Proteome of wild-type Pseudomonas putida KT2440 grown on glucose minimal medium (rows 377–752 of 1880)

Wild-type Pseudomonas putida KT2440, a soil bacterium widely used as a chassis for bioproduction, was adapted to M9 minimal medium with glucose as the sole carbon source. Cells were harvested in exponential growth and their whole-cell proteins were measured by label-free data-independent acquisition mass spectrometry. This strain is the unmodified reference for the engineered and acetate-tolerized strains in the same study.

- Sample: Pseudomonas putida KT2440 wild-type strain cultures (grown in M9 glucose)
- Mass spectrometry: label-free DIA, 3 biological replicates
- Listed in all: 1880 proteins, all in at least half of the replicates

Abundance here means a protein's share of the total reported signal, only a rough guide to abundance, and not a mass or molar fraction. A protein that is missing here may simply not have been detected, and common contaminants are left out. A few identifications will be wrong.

hflK (HflK protein): 0.061%; gcvP1 (Glycine dehydrogenase (decarboxylating) 1): 0.061%; PP_0766 (DUF1329 domain-containing protein): 0.06%; PP_3691 (DNA helicase-related protein): 0.06%; arcC (Carbamate kinase): 0.06%; lsfA (Antioxidant protein LsfA): 0.06%; icd (Isocitrate dehydrogenase): 0.06%; fabF (3-oxoacyl-[acyl-carrier-protein] synthase 2): 0.059%; lipA (Lipoyl synthase): 0.059%; fpvA (Outer membrane ferripyoverdine receptor): 0.059%; dksA (RNA polymerase-binding transcription factor DksA): 0.059%; fur (Transcriptional regulator Fur): 0.059%; PP_2036 (Dihydrodipicolinate synthase, putative): 0.059%.
PP_0693 (Chromosome partitioning protein ParA): 0.058%; ansB (Glutaminase-asparaginase): 0.058%; fbp (Fructose-1,6-bisphosphatase class 1): 0.058%; amn (AMP nucleosidase): 0.058%; rpmG (Large ribosomal subunit protein bL33): 0.058%; PP_3988 (ATP-binding protein): 0.058%; tgt (Queuine tRNA-ribosyltransferase): 0.058%; aroB (3-dehydroquinate synthase): 0.057%; glyQ (Glycine--tRNA ligase alpha subunit): 0.057%; gntP (Gluconate transporter): 0.057%; hscA (Chaperone protein HscA homolog): 0.057%; lepA (Elongation factor 4): 0.057%; cheW (Purine-binding chemotaxis protein CheW): 0.056%.
pyrH (Uridylate kinase): 0.056%; der (GTPase Der): 0.056%; nuoB (NADH-quinone oxidoreductase subunit B): 0.056%; aspA (Aspartate ammonia-lyase): 0.056%; fleQ (Transcriptional regulator FleQ): 0.055%; ccoO-1 (Cytochrome c oxidase, cbb3-type, subunit II): 0.055%; trpC (Indole-3-glycerol phosphate synthase): 0.055%; mfd (Transcription-repair-coupling factor): 0.055%; tal (Transaldolase): 0.055%; ibpA (Heat-shock protein IbpA): 0.055%; PP_4305 (Periplasmic thiosulfate-binding protein): 0.055%; PP_1941 (HTH tetR-type domain-containing protein): 0.054%; speA (Biosynthetic arginine decarboxylase): 0.053%.
PP_1347 (Glutathione S-transferase family protein): 0.053%; PP_3383 (Gluconate dehydrogenase, putative): 0.053%; atpC (ATP synthase epsilon chain): 0.052%; PP_0909 (Imelysin-like domain-containing protein): 0.052%; PP_0753 (Lipoprotein, putative): 0.052%; PP_3106 (Uncharacterized protein): 0.052%; nadE (NH(3)-dependent NAD(+) synthetase): 0.052%; PP_1014 (Aldose-ketose isomerase): 0.052%; PP_0953 (ABC transporter, ATP-binding protein, putative): 0.052%; PP_2131 (ABC transporter, ATP-binding protein): 0.052%; PP_4834 (SPFH domain/Band 7 family protein): 0.052%; prfC (Peptide chain release factor 3): 0.051%; murE (UDP-N-acetylmuramoyl-L-alanyl-D-glutamate--2,6-diaminopimelate ligase): 0.05%.
nadC (Nicotinate-nucleotide pyrophosphorylase): 0.05%; hemY (HemY protein): 0.05%; PP_5024 (Amino acid ABC transporter, periplasmic amino acid-binding protein): 0.05%; gcvT-1 (Aminomethyltransferase): 0.05%; nspC (Carboxynorspermidine/carboxyspermidine decarboxylase): 0.05%; pheA (Chorismate mutase/prephenate dehydratase): 0.05%; PP_0368 (Acyl-CoA dehydrogenase, putative): 0.05%; yajC (Preprotein translocase, YajC subunit): 0.05%; spoT (Guanosine-3',5'-bis(Diphosphate) 3'-pyrophosphohydrolase): 0.049%; PP_1787 (Tetratricopeptide repeat protein): 0.049%; purE (N5-carboxyaminoimidazole ribonucleotide mutase): 0.049%; PP_0570 (Extracellular protein, putative): 0.049%; obg (GTPase Obg): 0.049%.
cheA (Histidine kinase): 0.048%; clpP (ATP-dependent Clp protease proteolytic subunit): 0.048%; ffh (Signal recognition particle protein): 0.048%; proA (Gamma-glutamyl phosphate reductase): 0.048%; qor-1 (Quinone oxidoreductase): 0.048%; ppiC-2 (Peptidyl-prolyl cis-trans isomerase C): 0.048%; ccoP-1 (Cbb3-type cytochrome c oxidase subunit): 0.048%; PP_1779 (Lipopolysaccharide ABC export system, ATP-binding protein): 0.048%; ppsD (Non-ribosomal siderophore peptide synthetase): 0.048%; yidC (Membrane protein insertase YidC): 0.048%; lysA-2 (Diaminopimelate decarboxylase): 0.048%; PP_3787 (Beta-ketoacyl-[acyl-carrier-protein] synthase III N-terminal domain-containing protein): 0.047%; cobW (Cobalamin biosynthesis protein CobW): 0.047%.
PP_3248 (Dyp-type peroxidase family protein): 0.047%; argJ (Arginine biosynthesis bifunctional protein ArgJ): 0.047%; fabD (Malonyl CoA-acyl carrier protein transacylase): 0.047%; katA (Catalase): 0.047%; ppnP (Pyrimidine/purine nucleoside phosphorylase): 0.047%; PP_1111 (Synthetase, putative): 0.046%; PP_5118 (Thiosulfate sulfurtransferase, putative): 0.046%; PP_5206 (Membrane fusion protein): 0.045%; ppx (Exopolyphosphatase): 0.045%; glmS (Glutamine--fructose-6-phosphate aminotransferase [isomerizing]): 0.045%; hemK (Release factor glutamine methyltransferase): 0.045%; ubiE (Ubiquinone/menaquinone biosynthesis C-methyltransferase UbiE): 0.045%; hldE (Bifunctional protein HldE): 0.045%.
sthA (Soluble pyridine nucleotide transhydrogenase): 0.045%; ptsP (Phosphoenolpyruvate-protein phosphotransferase PtsP): 0.045%; petA (Ubiquinol-cytochrome c reductase iron-sulfur subunit): 0.045%; PP_5232 (Transcriptional regulator SutA RNAP-binding domain-containing protein): 0.045%; zipA (Cell division protein ZipA): 0.044%; ydiJ (D-2-hydroxyglutarate dehydrogenase): 0.044%; PP_5077 (SPOR domain-containing protein): 0.044%; PP_5058 (Carboxyl-terminal protease): 0.044%; PP_3693 (Transcriptional regulator MvaT, P16 subunit, putative): 0.044%; parB (Probable chromosome-partitioning protein ParB): 0.043%; hslO (33 kDa chaperonin): 0.043%; algY (Alginate biosynthesis negative regulator, serine protease AlgY): 0.043%; PP_0018 (TIGR04255 family protein): 0.043%.
parC (DNA topoisomerase 4 subunit A): 0.043%; PP_2320 (L,D-TPase catalytic domain-containing protein): 0.043%; PP_4881 (Iron ABC transporter, periplasmic iron-binding protein, putative): 0.043%; PP_0750 (Aminopeptidase): 0.043%; hrpA (ATP-dependent helicase HrpA): 0.043%; PP_4981 (UPF0312 protein PP_4981): 0.043%; cbpA (Curved DNA-binding protein): 0.043%; trhO (tRNA uridine(34) hydroxylase): 0.043%; PP_0885 (Dipeptide ABC transporter, periplasmic peptide-binding protein): 0.042%; rmlD (dTDP-4-dehydrorhamnose reductase): 0.042%; PP_4798 (Membrane-bound lytic murein transglycosylase, putative): 0.042%; cyoB (Cytochrome o ubiquinol oxidase, subunit I): 0.042%; bioB (Biotin synthase): 0.041%.
PP_3104 (Uncharacterized protein): 0.041%; ubiD (3-octaprenyl-4-hydroxybenzoate carboxy-lyase): 0.041%; trpD (Anthranilate phosphoribosyltransferase): 0.041%; PP_4573 (ATPase, AAA family): 0.041%; cmk (Cytidylate kinase): 0.04%; PP_2310 (Methyl-accepting chemotaxis transducer): 0.04%; PP_2336 (Aconitate hydratase, putative): 0.04%; PP_4898 (tRNA threonylcarbamoyladenosine biosynthesis protein TsaE): 0.04%; PP_3099 (Uricase/urate oxidase): 0.04%; dxs (1-deoxy-D-xylulose-5-phosphate synthase): 0.04%; mutS (DNA mismatch repair protein MutS): 0.04%; bamD (Outer membrane protein assembly factor BamD): 0.04%; PP_1081 (Glutaredoxin): 0.039%.
pyrE (Orotate phosphoribosyltransferase): 0.039%; PP_1658 (Nucleoprotein/polynucleotide-associated enzyme): 0.039%; PP_1588 (Aminotransferase, class I): 0.039%; PP_4037 (Glutamate synthase, small subunit, putative): 0.039%; ligA (DNA ligase): 0.039%; hsdM (Type I restriction-modification system, M subunit): 0.039%; ribBA-1 (3,4-dihydroxy-2-butanone 4-phosphate synthase): 0.039%; PP_4038 (Dihydroorotate dehydrogenase family protein): 0.039%; ycgR (Flagellar brake protein YcgR): 0.039%; glnE (Bifunctional glutamine synthetase adenylyltransferase/adenylyl-removing enzyme): 0.038%; rpoN (RNA polymerase sigma-54 factor): 0.038%; PP_5007 (Polyhydroxyalkanoate granule-associated protein GA2): 0.038%; PP_4532 (ATP-dependent RNA helicase, DEAD box family): 0.038%.
PP_1794 (DUF4214 domain-containing protein): 0.038%; argF (Ornithine carbamoyltransferase): 0.038%; xpt (Xanthine phosphoribosyltransferase): 0.038%; PP_2152 (Glycerophosphoryl diester phosphodiesterase, putative): 0.038%; aceA (Isocitrate lyase): 0.038%; PP_5278 (Aldehyde dehydrogenase family protein): 0.037%; pyrF (Orotidine 5'-phosphate decarboxylase): 0.037%; acdA (Acyl-CoA dehydrogenase): 0.037%; purK (N5-carboxyaminoimidazole ribonucleotide synthase): 0.037%; pyrD (Dihydroorotate dehydrogenase (quinone)): 0.037%; lolA (Outer-membrane lipoprotein carrier protein): 0.037%; rpe (Ribulose-phosphate 3-epimerase): 0.037%; mpl (UDP-N-acetylmuramate:L-alanyl-gamma-D-glutamyl-meso-diaminopimelate ligase): 0.037%.
proC-2 (Pyrroline-5-carboxylate reductase): 0.037%; map (Methionine aminopeptidase): 0.037%; PP_0596 (Beta-alanine--pyruvate transaminase): 0.036%; rpoS (RNA polymerase sigma factor RpoS): 0.036%; PP_1230 (DUF945 domain-containing protein): 0.036%; PP_3382 (Gluconate dehydrogenase cytochrome c subunit, putative): 0.036%; xanA (Phosphomannomutase): 0.036%; PP_4034 (N-carbamoyl-beta-alanine amidohydrolase, putative): 0.036%; PP_1993 (Motility protein fimV): 0.036%; metZ (O-succinylhomoserine sulfhydrylase): 0.036%; hfq (RNA-binding protein Hfq): 0.035%; proB (Glutamate 5-kinase): 0.035%; dnaA (Chromosomal replication initiator protein DnaA): 0.035%.
anr (Transcriptional regulator Anr): 0.035%; PP_5187 (Thiamine triphosphatase): 0.035%; sdhC (Succinate dehydrogenase, cytochrome b556 subunit): 0.035%; tldD (TldD protein): 0.035%; iscU (Iron-sulfur cluster assembly scaffold protein IscU): 0.035%; gpsA (Glycerol-3-phosphate dehydrogenase [NAD(P)+]): 0.035%; ftsY (Signal recognition particle receptor FtsY): 0.035%; PP_0855 (Ancillary SecYEG translocon subunit): 0.034%; PP_5283 (Periplasmic dipeptide-binding protein, putative): 0.034%; hemB-1 (Delta-aminolevulinic acid dehydratase): 0.034%; fabA (3-hydroxydecanoyl-[acyl-carrier-protein] dehydratase): 0.034%; purU-2 (Formyltetrahydrofolate deformylase): 0.034%; PP_4243 (Pyoverdine synthetase): 0.034%.
PP_1113 (Pyridoxal-phosphate dependent enzyme family protein): 0.034%; rpmI (Large ribosomal subunit protein bL35): 0.034%; cysB (Transcriptional regulator CysB): 0.034%; metY (O-acetylhomoserine sulfhydrylase): 0.034%; glk (Glucokinase): 0.034%; petC (Ubiquinol--cytochrome c reductase, cytochrome c1): 0.034%; ubiG (Ubiquinone biosynthesis O-methyltransferase): 0.034%; PP_2187 (Universal stress protein family): 0.033%; PP_4545 (3-oxoacyl-(Acyl-carrier-protein) synthase III, putative): 0.033%; PP_3611 (Uncharacterized protein): 0.033%; thiG (Thiazole synthase): 0.033%; prpB (2-methylisocitrate lyase): 0.033%; gltR-2 (DNA-binding response regulator GltR): 0.033%.
PP_3788 (Non-ribosomal peptide synthetase, putative): 0.033%; crc (Catabolite repression control protein): 0.032%; PP_1792 (Glycosyl transferase, group 2 family protein): 0.032%; mnmG (tRNA uridine 5-carboxymethylaminomethyl modification enzyme MnmG): 0.032%; PP_0282 (Amino acid ABC transporter, periplasmic amino acid-binding protein): 0.032%; PP_0564 (DUF2333 family protein): 0.032%; uvrA (UvrABC system protein A): 0.032%; putA (Bifunctional protein PutA): 0.032%; PP_1352 (Nucleotide-binding protein PP_1352): 0.032%; cafA (Cytoplasmic axial filament protein): 0.031%; mmsA-1 (Methylmalonate-semialdehyde dehydrogenase): 0.031%; PP_3620 (Cofactor of beta-methylthiolation of ribosomal protein S12): 0.031%; PP_0258 (LysM domain protein): 0.031%.
PP_4862 (Oxidoreductase, short chain dehydrogenase/reductase family): 0.031%; PP_3431 (ThiJ/PfpI family protein): 0.031%; PP_4506 (Nitroreductase family protein): 0.031%; murF (UDP-N-acetylmuramoyl-tripeptide--D-alanyl-D-alanine ligase): 0.031%; ispH (4-hydroxy-3-methylbut-2-enyl diphosphate reductase): 0.031%; omlA (Outer membrane protein assembly factor BamE): 0.031%; hisB (Imidazoleglycerol-phosphate dehydratase): 0.03%; PP_0957 (Arabinose 5-phosphate isomerase): 0.03%; mupP (N-acetylmuramic acid 6-phosphate phosphatase): 0.03%; rpoZ (DNA-directed RNA polymerase subunit omega): 0.03%; PP_3491 (Enoly-coenzyme A hydratase/isomerase family protein): 0.03%; PP_1322 (Lipoprotein, putative): 0.03%; panC (Pantothenate synthetase): 0.03%.
PP_0763 (Medium-chain-fatty-acid CoA ligase): 0.03%; algP (Alginate regulatory protein AlgP): 0.03%; nuoI (NADH-quinone oxidoreductase subunit I): 0.03%; aapJ (General amino acid ABC transporter, periplasmic binding protein): 0.03%; bfr (Ferroxidase): 0.03%; PP_1635 (DNA-binding response regulator): 0.03%; acnA (Aconitate hydratase): 0.03%; murC (UDP-N-acetylmuramate--L-alanine ligase): 0.03%; PP_1488 (Methyl-accepting chemotaxis transducer): 0.029%; PP_1752 (Polyphosphate kinase-2-related domain-containing protein): 0.029%; PP_5127 (Ribosomal RNA large subunit methyltransferase I): 0.029%; rimO (Ribosomal protein uS12 methylthiotransferase RimO): 0.029%; PP_4283 (Transcriptional regulator, GntR family): 0.029%.
PP_4379 (3-oxoacyl-(Acyl-carrier-protein) synthase III): 0.029%; PP_5309 (Transcriptional regulator, LysR family): 0.029%; gloA (Lactoylglutathione lyase): 0.029%; hemE (Uroporphyrinogen decarboxylase): 0.029%; ddlB (D-alanine--D-alanine ligase B): 0.028%; PP_5183 (Glutamine synthetase, putative): 0.028%; fadB1x (Enoyl-CoA hydratase/isomerase FadB1x): 0.028%; cheZ (Protein phosphatase CheZ): 0.028%; PP_5304 (Lipoprotein, putative): 0.028%; uvrD (DNA helicase): 0.028%; PP_4259 (Iron-sulfur cluster-binding protein): 0.028%; PP_5324 (Response regulator): 0.028%; PP_2335 (Citrate synthase): 0.028%.
PP_2037 (Aldolase, putative): 0.028%; fruR (Fructose transport system repressor FruR): 0.028%; PP_1661 (Dehydrogenase subunit, putative): 0.028%; ompR-1 (DNA-binding response regulator OmpR): 0.028%; rhdA-2 (Sulfurtransferase): 0.028%; cysH (Phosphoadenosine phosphosulfate reductase): 0.028%; kdsB (3-deoxy-manno-octulosonate cytidylyltransferase): 0.028%; hexR (HTH-type transcriptional regulator HexR): 0.027%; PP_0591 (Adenine deaminase): 0.027%; PP_0188 (Uroporphyrin-III C-methyltransferase, putative): 0.027%; phaJ1 (Enoyl-CoA hydratase, R-specific): 0.027%; sdhD (Succinate dehydrogenase, hydrophobic membrane anchor protein): 0.027%; PP_4646 (Ferredoxin--NADP+ reductase, putative): 0.027%.
PP_4150 (Peptide ABC transporter, ATP-binding protein): 0.027%; PP_0566 (Translation initiation factor SUI1): 0.027%; PP_5353 (Tim44-like domain-containing protein): 0.027%; selA (L-seryl-tRNA(Sec) selenium transferase): 0.027%; PP_3904 (Uncharacterized protein): 0.027%; PP_1245 (SH3b domain-containing protein): 0.027%; atpE (ATP synthase subunit c): 0.027%; gnd (6-phosphogluconate dehydrogenase): 0.027%; greA (Transcription elongation factor GreA): 0.027%; PP_3496 (Endoribonuclease L-PSP): 0.027%; PP_3384 (Gluconate 2-dehydrogenase gamma subunit): 0.027%; dapF-1 (Diaminopimelate epimerase): 0.027%; PP_2325 (2-dehydropantoate 2-reductase): 0.026%.
parE (DNA topoisomerase 4 subunit B): 0.026%; potG (Polyamine-transporting ATPase): 0.026%; xenB (Xenobiotic reductase B): 0.026%; PP_3706 (ATP-grasp fold RimK-type domain-containing protein): 0.026%; rlmN (Dual-specificity RNA methyltransferase RlmN): 0.026%; rsfS (Ribosomal silencing factor RsfS): 0.026%; PP_1908 (Peptidase, putative): 0.026%; PP_1845 (Enoyl-CoA hydratase/isomerase family protein): 0.026%; PP_4223 (Diaminobutyrate-2-oxoglutarate transaminase): 0.026%; hisH (Imidazole glycerol phosphate synthase subunit HisH): 0.026%; oprH (Outer membrane protein H1): 0.026%; PP_4789 (Metal ion transporter, putative): 0.026%; PP_4588 (Nitroreductase family protein): 0.026%.
moaB-1 (Molybdenum cofactor biosynthesis protein B): 0.026%; potF-1 (Putrescine ABC transporter, periplasmic putrescine-binding protein): 0.026%; algB (Alginate biosynthesis transcriptional regulatory protein AlgB): 0.025%; rsmI (Ribosomal RNA small subunit methyltransferase I): 0.025%; PP_1291 (PhoH family protein): 0.025%; phaA (Poly(3-hydroxyalkanoate) polymerase 1): 0.025%; PP_1872 (Aminotransferase, class I): 0.025%; PP_4975 (Long-chain acyl-CoA thioester hydrolase family protein): 0.025%; PP_2084 (Putative 4-hydroxy-4-methyl-2-oxoglutarate aldolase): 0.025%; msrA (Peptide methionine sulfoxide reductase MsrA): 0.025%; dcd (dCTP deaminase): 0.025%; hflX (GTPase HflX): 0.025%; lldD (L-lactate dehydrogenase): 0.025%.
PP_0956 (Phosphatase, YrbI family): 0.025%; gor (Glutathione reductase): 0.025%; PP_1423 (tRNA-modifying protein YgfZ): 0.024%; ssb (Single-stranded DNA-binding protein): 0.024%; PP_5295 (YicC family protein): 0.024%; hslV (ATP-dependent protease subunit HslV): 0.024%; PP_1795 (Uncharacterized protein): 0.024%; PP_4931 (FAD dependent oxidoreductase domain-containing protein): 0.024%; folP (Dihydropteroate synthase): 0.024%; PP_4268 (Nucleoid-associated protein PP_4268): 0.024%; PP_5201 (UPF0149 protein PP_5201): 0.024%; PP_1720 (Alcohol dehydrogenase, zinc-containing): 0.024%; PP_1389 (Oxaloacetate decarboxylase): 0.024%.
PP_0167 (Toxin secretion ATP-binding protein): 0.024%; PP_1616 (D-isomer specific 2-hydroxyacid dehydrogenase family protein): 0.024%; PP_4969 (DUF1090 domain-containing protein): 0.024%; ntrC (Two-component response regulator NtrC): 0.023%; PP_3234 (Heat shock protein, HSP20 family): 0.023%; lepB (Signal peptidase I): 0.023%; PP_1134 (FAD-dependent protein C-terminal domain-containing protein): 0.023%; PP_5182 (Aminotransferase, class III): 0.023%; PP_2932 (Amidase family protein): 0.023%; mmsA-2 (Methylmalonate semialdehyde dehydrogenase): 0.023%; PP_2132 (Universal stress protein): 0.023%; PP_1668 (DnaA family protein): 0.023%; gshB (Glutathione synthetase): 0.023%.
PP_2355 (Response regulator): 0.023%; PP_3680 (OLD protein-like TOPRIM domain-containing protein): 0.023%; lptA (Lipopolysaccharide export system protein LptA): 0.023%; fadD (Long-chain-fatty-acid-CoA ligase): 0.022%; dnaX (DNA polymerase III, gamma and tau subunits): 0.022%; PP_1098 (ATP-binding protein, Mrp/Nbp35 family): 0.022%; ssuF (Organosulfonate utilization protein SsuF): 0.022%; tpiA (Triosephosphate isomerase): 0.022%; PP_0658 (Homocysteine S-methyltransferase family protein): 0.022%; coaBC (Phosphopantothenoylcysteine decarboxylase/phosphopantothenate--cysteine ligase): 0.022%; PP_3796 (L-ornithine N5-oxygenase): 0.022%; lipB (Octanoyltransferase): 0.022%; PP_1826 (Hydrolase, isochorismatase family): 0.022%.
PP_1876 (ATP/GTP-binding protein of the AAA+ family): 0.022%; PP_3779 (Transcriptional regulator, LysR family): 0.022%; fumC-1 (Fumarate hydratase class II): 0.022%; lpxA (Acyl-[acyl-carrier-protein]--UDP-N-acetylglucosamine O-acyltransferase): 0.022%; amgK (N-acetylmuramate/N-acetylglucosamine kinase): 0.022%; fruB (Phosphotransferase system, fructose-specific EI/HPr/EIIA components): 0.022%; rpiA (Ribose-5-phosphate isomerase A): 0.022%; PP_0806 (Surface adhesion protein, putative): 0.021%; PP_1016 (Sugar ABC transporter, permease protein): 0.021%; fliS (Flagellar biosynthetis protein FliS): 0.021%; astD (N-succinylglutamate 5-semialdehyde dehydrogenase): 0.021%; trx-1 (Thioredoxin): 0.021%; uvrB (UvrABC system protein B): 0.021%.
fumC (Fumarate hydratase class II): 0.021%; PP_3108 (Rhs-related protein): 0.021%; PP_3707 (DUF6602 domain-containing protein): 0.021%; ttgA (Probable efflux pump periplasmic linker TtgA): 0.021%; PP_1895 (ABC transporter, ATP-binding protein): 0.021%; PP_2370 (DUF934 domain-containing protein): 0.021%; PP_0998 (DUF5064 domain-containing protein): 0.021%; PP_4147 (Peptide ABC transporter, periplamic peptide-binding protein): 0.021%; PP_4642 (Cyclic diguanosine monophosphate-binding protein): 0.021%; PP_1314 (Oxidoreductase, aldo/keto reductase family): 0.021%; PP_2933 (Glutathione S-transferase family protein): 0.021%; PP_3091 (ImcF-like family protein): 0.02%; cysG (Siroheme synthase): 0.02%.
rbfA (Ribosome-binding factor A): 0.02%; PP_1121 (OmpA family protein): 0.02%; PP_3705 (Uncharacterized protein): 0.02%; PP_5311 (Signal transduction protein): 0.02%; pta (Phosphate acetyltransferase): 0.02%; ftsK (DNA translocase FtsK): 0.02%; def1 (Peptide deformylase 1): 0.02%; cheB1 (Protein-glutamate methylesterase/protein-glutamine glutaminase of group 1 operon): 0.02%; folE1 (GTP cyclohydrolase 1 1): 0.02%; PP_4937 (Toluene tolerance protein): 0.02%; PP_2182 (ProQ/FinO domain-containing protein): 0.02%; ptxS (HTH-type transcriptional regulator PtxS): 0.02%.